== Bacteroides thetaiotaomicron BT_0261 – Relaxosome protein TraM ==

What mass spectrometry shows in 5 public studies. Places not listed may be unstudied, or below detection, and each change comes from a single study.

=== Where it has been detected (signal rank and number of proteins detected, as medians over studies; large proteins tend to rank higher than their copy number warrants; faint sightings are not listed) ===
cultured cells: #340 of 1900 (4 studies, 100 to 730)
cultured cells (Bacteroides thetaiotaomicron with Agathobacter rectalis): #460 of 2000 (1 study)

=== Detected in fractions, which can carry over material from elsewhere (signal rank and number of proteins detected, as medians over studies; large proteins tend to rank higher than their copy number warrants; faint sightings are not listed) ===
cultured cells, membranes: #270 of 3200 (1 study)

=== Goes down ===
Bacteroides thetaiotaomicron VPI-5482 cultures in minimal medium; egg-white protein vs glucose as sole carbon source: 1.7x (n=3)
Bacteroides thetaiotaomicron VPI-5482 cultures in minimal medium; mucin vs glucose as sole carbon source: 1.6x (n=3)
Bacteroides thetaiotaomicron VPI-5482 cultures in minimal medium; soy protein vs glucose as sole carbon source: 1.7x (n=3)